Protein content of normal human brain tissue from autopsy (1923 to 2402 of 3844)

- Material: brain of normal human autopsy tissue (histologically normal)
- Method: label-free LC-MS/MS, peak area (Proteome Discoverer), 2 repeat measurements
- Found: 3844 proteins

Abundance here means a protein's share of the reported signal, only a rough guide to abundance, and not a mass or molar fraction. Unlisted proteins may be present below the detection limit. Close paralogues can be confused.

IQGAP1: 22 ppm; UBE2D3: 22 ppm; CEP290: 22 ppm; RASAL2: 22 ppm; SLC25A46: 22 ppm; MARK3: 22 ppm; AP1G1: 22 ppm; RCN1: 22 ppm; VPS4A: 22 ppm; GNG12: 22 ppm; ARFGEF3: 22 ppm; CASK: 22 ppm; MCCC1: 22 ppm; SFXN5: 22 ppm; GBA3: 22 ppm, seen in 1 of 2; RPA2: 22 ppm, seen in 1 of 2.
EPN2: 22 ppm; RAB31: 22 ppm; FHIT: 22 ppm; RPL31: 22 ppm, seen in 1 of 2; MT-ND4: 22 ppm; RRAS: 22 ppm; COPG1: 22 ppm; PTK2B: 22 ppm; CALU: 22 ppm; TBC1D13: 22 ppm; PRPSAP1: 22 ppm; RPL24: 22 ppm; SUGP2: 22 ppm, seen in 1 of 2; GRM3: 22 ppm; PLXNA3: 22 ppm; ITPR3: 22 ppm.
UBA5: 22 ppm; CAT: 22 ppm; PBDC1: 22 ppm; PPP6C: 22 ppm; KPNA6: 22 ppm; KPNA1: 22 ppm; GAD2: 22 ppm; PSME3: 22 ppm; CUL2: 22 ppm; APEX1: 22 ppm; PGM2: 22 ppm; CELF1: 21 ppm, seen in 1 of 2; NUDT11: 21 ppm, seen in 1 of 2; GRIA1: 21 ppm; CHCHD6: 21 ppm; TAB1: 21 ppm.
NUCB1: 21 ppm; DIP2C: 21 ppm; DIP2B: 21 ppm; ASTN1: 21 ppm; EIF3J: 21 ppm; MT-ATP8: 21 ppm, seen in 1 of 2; UQCC1: 21 ppm; TWF1: 21 ppm; PLSCR4: 21 ppm, seen in 1 of 2; IST1: 21 ppm; NUMA1: 21 ppm; PGBD5: 21 ppm; PIR: 21 ppm; MLEC: 21 ppm; ISOC1: 21 ppm; LRRC4B: 21 ppm, seen in 1 of 2.
NME3: 21 ppm; RRAS2: 21 ppm; TMEM11: 21 ppm; EWSR1: 21 ppm; MAPK8IP3: 21 ppm; SEC14L2: 21 ppm; ITPK1: 21 ppm; ATAD3A: 21 ppm; HINT2: 21 ppm; RAP1GAP2: 21 ppm; LAMP1: 21 ppm; INPP1: 21 ppm; UBXN1: 21 ppm, seen in 1 of 2; SLC6A8: 21 ppm, seen in 1 of 2; CUL1: 21 ppm; SART3: 21 ppm, seen in 1 of 2.
NONO: 21 ppm; PRSS1: 20 ppm, seen in 1 of 2; TMPRSS13: 20 ppm, seen in 1 of 2; FAAH: 20 ppm; SNRPD2: 20 ppm; RABGGTA: 20 ppm; LAMTOR5: 20 ppm, seen in 1 of 2; U2AF2: 20 ppm; ITGAV: 20 ppm; PPP1R9B: 20 ppm; NOMO1: 20 ppm; NOMO2: 20 ppm; EIF6: 20 ppm; BCR: 20 ppm; AMER2: 20 ppm; DIP2A: 20 ppm.
AP1S1: 20 ppm; HERC4: 20 ppm; FUBP1: 20 ppm; PRKCE: 20 ppm; MANBA: 20 ppm, seen in 1 of 2; AP1M2: 20 ppm, seen in 1 of 2; CHCHD2: 20 ppm; MFN1: 20 ppm; MRPL12: 20 ppm; SF3B3: 20 ppm; RPL10: 20 ppm; CISD2: 20 ppm; TAF15: 20 ppm; FDXR: 20 ppm; HIP1R: 20 ppm; SRGAP2: 20 ppm.
BROX: 20 ppm; ITPR1: 20 ppm; PSMA8: 20 ppm; PURB: 20 ppm; DGKB: 20 ppm; SCN9A: 20 ppm; STRN: 20 ppm; BAG5: 20 ppm; PKN2: 20 ppm, seen in 1 of 2; TST: 20 ppm; SF3B1: 20 ppm; GRPEL1: 20 ppm; SSB: 20 ppm; ADAM10: 20 ppm; IPO7: 20 ppm; BUB3: 20 ppm.
MPST: 19 ppm; RASA1: 19 ppm; NDUFAB1: 19 ppm, seen in 1 of 2; PGRMC2: 19 ppm; LMNB1: 19 ppm; PLXNB1: 19 ppm; CAPN2: 19 ppm; CAMKK1: 19 ppm; KCNMA1: 19 ppm; RAB3GAP1: 19 ppm; SRGAP3: 19 ppm; STMN3: 19 ppm; CHGB: 19 ppm; PTPRF: 19 ppm, seen in 1 of 2; MT1F: 19 ppm; PSMD13: 19 ppm.
CP: 19 ppm; AHNAK2: 19 ppm; CDH2: 19 ppm; ARCN1: 19 ppm; NDUFB5: 19 ppm; DNPH1: 19 ppm, seen in 1 of 2; ARHGAP35: 19 ppm; EXOC4: 19 ppm; EXOG: 19 ppm; SHB: 19 ppm, seen in 1 of 2; UBE2K: 19 ppm; VPS4B: 19 ppm; RAB6D: 19 ppm; GPHN: 19 ppm; TOR1AIP1: 19 ppm; SSR1: 19 ppm.
NFU1: 19 ppm; UFD1: 19 ppm, seen in 1 of 2; TRMT112: 19 ppm; DLGAP1: 19 ppm; HEBP2: 19 ppm, seen in 1 of 2; PKIA: 19 ppm, seen in 1 of 2; SMAP2: 19 ppm; COQ8A: 19 ppm; FIBP: 19 ppm; UBR4: 19 ppm; EIF2S3: 19 ppm; IRGQ: 19 ppm; MARK1: 19 ppm; DMAC2L: 19 ppm; FGFR3: 18 ppm, seen in 1 of 2; FGFR4: 18 ppm, seen in 1 of 2.
HCK: 18 ppm, seen in 1 of 2; CDK15: 18 ppm, seen in 1 of 2; CDK1: 18 ppm, seen in 1 of 2; LYN: 18 ppm, seen in 1 of 2; CDK9: 18 ppm, seen in 1 of 2; CDK4: 18 ppm, seen in 1 of 2; CDK6: 18 ppm, seen in 1 of 2; CDK2: 18 ppm, seen in 1 of 2; ERAP1: 18 ppm; NIT1: 18 ppm; PPIH: 18 ppm; GMPR2: 18 ppm; TM9SF2: 18 ppm; PPP1R1B: 18 ppm; SNX27: 18 ppm; STAT1: 18 ppm.
PHKB: 18 ppm; EEF1E1: 18 ppm, seen in 1 of 2; UBE4A: 18 ppm; NRBP2: 18 ppm; REPS2: 18 ppm; TPP2: 18 ppm; DNAJC25: 18 ppm; PCNT: 18 ppm, seen in 1 of 2; ISCU: 18 ppm; S100A16: 18 ppm; MAP7D1: 18 ppm; KPNA3: 18 ppm; CYB5R1: 18 ppm; AFG2A: 18 ppm, seen in 1 of 2; AP3M2: 18 ppm, seen in 1 of 2; ARF6: 18 ppm.
XPO7: 18 ppm; GSTT2B: 18 ppm; PCP4: 18 ppm, seen in 1 of 2; STAMBPL1: 18 ppm; PHACTR1: 18 ppm; TFAM: 18 ppm; RPL17: 18 ppm, seen in 1 of 2; BCKDHA: 18 ppm, seen in 1 of 2; COPB1: 18 ppm; AVL9: 18 ppm; AGAP1: 18 ppm; GABRB1: 18 ppm, seen in 1 of 2; HIBCH: 18 ppm; ELOB: 18 ppm; TK2: 18 ppm; FKBP8: 18 ppm.
BCLAF1: 18 ppm; GRIN1: 17 ppm; ANK1: 17 ppm; UBA6: 17 ppm; ERGIC1: 17 ppm; ACSBG1: 17 ppm; RUVBL2: 17 ppm; UCHL5: 17 ppm; ETHE1: 17 ppm; RPL34: 17 ppm; PRRT3: 17 ppm; H1-10: 17 ppm; ALYREF: 17 ppm; PPP1R21: 17 ppm; RNPEP: 17 ppm; DNAJA1: 17 ppm.
CELF2: 17 ppm; AKR1C1: 17 ppm; ARMT1: 17 ppm; SRM: 17 ppm; SPART: 17 ppm; ACTR10: 17 ppm; SEC23A: 17 ppm; SRSF9: 17 ppm; REEP2: 17 ppm; RPS6KA2: 17 ppm; DCUN1D1: 17 ppm; HEXB: 17 ppm; CPT2: 17 ppm; PCSK1: 17 ppm; RPS6KA1: 17 ppm; ARFGEF1: 17 ppm.
CYTH1: 17 ppm; ACAD8: 17 ppm; PRKAR1A: 17 ppm; EIF4G2: 17 ppm; INF2: 17 ppm; ANKS1B: 17 ppm, seen in 1 of 2; ITPR2: 17 ppm; LCP1: 17 ppm; TTC1: 17 ppm; TMX3: 17 ppm; NISCH: 17 ppm; NUDT4: 17 ppm; EPDR1: 17 ppm, seen in 1 of 2; ALDH3A2: 17 ppm; DPP10: 17 ppm; SRGAP1: 17 ppm.
EPHB2: 17 ppm; BAG3: 17 ppm; MBOAT7: 17 ppm; CDKN1B: 17 ppm; MYLK: 17 ppm, seen in 1 of 2; UPF1: 17 ppm; WDR44: 17 ppm; THOP1: 17 ppm; CIT: 17 ppm; RIMS3: 17 ppm; XPOT: 17 ppm; CTNND1: 17 ppm; WFS1: 17 ppm; KLC2: 17 ppm; MTFR1L: 16 ppm; ARL2: 16 ppm.
RRM2B: 16 ppm; SRR: 16 ppm; BOLA2: 16 ppm, seen in 1 of 2; LRRC8A: 16 ppm; EIF3L: 16 ppm; OSBP: 16 ppm; PPM1B: 16 ppm; EML2: 16 ppm; LRRC40: 16 ppm; AKR1C2: 16 ppm; EIF3M: 16 ppm; MCRIP1: 16 ppm; GSPT1: 16 ppm; TIMM44: 16 ppm; GMPS: 16 ppm; STRN3: 16 ppm.
WDR13: 16 ppm; MTARC2: 16 ppm; APOA2: 16 ppm; TBC1D10B: 16 ppm; CCNYL1: 16 ppm; ATXN10: 16 ppm; PRXL2B: 16 ppm; LYRM7: 16 ppm; EMC2: 16 ppm; CORO1B: 16 ppm; CDC42BPB: 16 ppm; ABHD16A: 16 ppm; BCS1L: 16 ppm; SNX2: 16 ppm; TBC1D9B: 16 ppm; ADCY9: 16 ppm.
ADIRF: 16 ppm, seen in 1 of 2; DHX15: 16 ppm; LGI4: 16 ppm; BPGM: 16 ppm; SORT1: 16 ppm; TSC22D2: 16 ppm; UBAP2L: 16 ppm; SEMA7A: 15 ppm, seen in 1 of 2; KIAA1217: 15 ppm; CRTC1: 15 ppm; AGFG1: 15 ppm; FAM171A1: 15 ppm, seen in 1 of 2; PRKAA1: 15 ppm; KIFAP3: 15 ppm; FAM177A1: 15 ppm; SLC7A7: 15 ppm, seen in 1 of 2.
COPS8: 15 ppm; MPDU1: 15 ppm; COMMD3: 15 ppm; USP9X: 15 ppm; AKAP5: 15 ppm; RSU1: 15 ppm; PDAP1: 15 ppm; CHDH: 15 ppm; EXOC2: 15 ppm; PTPN23: 15 ppm; ABCF1: 15 ppm; MOXD1: 15 ppm; PIGS: 15 ppm; AKR1C3: 15 ppm; P2RX7: 15 ppm; FAF1: 15 ppm.
STK24: 15 ppm; STEAP2: 15 ppm; AIFM1: 15 ppm; ASPA: 15 ppm; CREG1: 15 ppm, seen in 1 of 2; PDE1C: 15 ppm; RPS15A: 15 ppm; TESC: 15 ppm; C2orf88: 15 ppm; BRAF: 15 ppm; EIF3G: 15 ppm, seen in 1 of 2; NUDC: 15 ppm; ATG3: 15 ppm, seen in 1 of 2; PON2: 15 ppm; CXADR: 15 ppm; UBE2Z: 15 ppm.
GLIPR2: 15 ppm, seen in 1 of 2; C12orf57: 15 ppm, seen in 1 of 2; MAPK8: 15 ppm, seen in 1 of 2; SKIC3: 15 ppm; RRAGA: 15 ppm; MXRA7: 15 ppm; HDDC2: 15 ppm; GMPR: 15 ppm; PCDH9: 15 ppm; EPHX2: 15 ppm; TOP2B: 15 ppm, seen in 1 of 2; EIF4E: 15 ppm; COQ6: 15 ppm; NCOA7: 15 ppm; RGS7BP: 15 ppm, seen in 1 of 2; CPEB3: 15 ppm.
LSM2: 15 ppm; GFER: 15 ppm; KIF21B: 15 ppm; ANXA4: 15 ppm; PANK4: 15 ppm; TJP2: 15 ppm; PEX14: 15 ppm; MRPL44: 15 ppm; PCLO: 15 ppm; PLEKHO2: 15 ppm, seen in 1 of 2; AGPAT4: 14 ppm; SYT5: 14 ppm; MLC1: 14 ppm; KCNQ2: 14 ppm; MGST2: 14 ppm, seen in 1 of 2; SRP9: 14 ppm.
SNTB2: 14 ppm; RHOT2: 14 ppm; STXBP3: 14 ppm; GCDH: 14 ppm, seen in 1 of 2; LDHAL6B: 14 ppm; ARHGAP44: 14 ppm; PNPLA6: 14 ppm; UBQLN1: 14 ppm; RUNDC3A: 14 ppm; PAIP1: 14 ppm, seen in 1 of 2; PGM3: 14 ppm; EXOC5: 14 ppm; TIMM10: 14 ppm, seen in 1 of 2; ECHDC1: 14 ppm; STXBP5L: 14 ppm; RMDN3: 14 ppm.
TGM2: 14 ppm; HSD17B8: 14 ppm, seen in 1 of 2; CLIC1: 14 ppm; LVRN: 14 ppm, seen in 1 of 2; TTLL12: 14 ppm; SHC3: 14 ppm; SLC12A7: 14 ppm; SH3KBP1: 14 ppm, seen in 1 of 2; MAP1S: 14 ppm; VAMP7: 14 ppm; TRIO: 14 ppm; VPS50: 14 ppm; PRMT5: 14 ppm; OSBPL8: 14 ppm; HLA-C: 14 ppm; FNTB: 14 ppm.
VPS13A: 14 ppm; GABBR1: 14 ppm; DNAJA4: 14 ppm; HSPA13: 14 ppm; CARMIL2: 14 ppm; DDX42: 14 ppm, seen in 1 of 2; G3BP2: 14 ppm; TTC7B: 14 ppm; ELAVL1: 14 ppm; GGH: 14 ppm; FOXRED1: 14 ppm; M6PR: 14 ppm, seen in 1 of 2; NMT1: 14 ppm; ARFGEF2: 14 ppm; HTT: 14 ppm; DOCK3: 14 ppm.
CSNK2A2: 14 ppm; DDB2: 13 ppm, seen in 1 of 2; LIMCH1: 13 ppm; CORO7: 13 ppm; ABHD6: 13 ppm; FSD1: 13 ppm; CETN2: 13 ppm; BLTP2: 13 ppm, seen in 1 of 2; RPL35A: 13 ppm; HDHD3: 13 ppm; SRP68: 13 ppm; EIF2B5: 13 ppm; CCS: 13 ppm; ADGRL1: 13 ppm; BRI3BP: 13 ppm; ABCA8: 13 ppm.
C2CD5: 13 ppm; RPS6KA3: 13 ppm; NT5DC3: 13 ppm; ECI2: 13 ppm; UNC13A: 13 ppm; PEX5L: 13 ppm; DIRAS1: 13 ppm; RAB17: 13 ppm, seen in 1 of 2; NAA10: 13 ppm, seen in 1 of 2; PREX1: 13 ppm; KPNA4: 13 ppm; NLGN2: 13 ppm; OSBPL2: 13 ppm; DCPS: 13 ppm; RBFOX1: 13 ppm, seen in 1 of 2; RBFOX3: 13 ppm, seen in 1 of 2.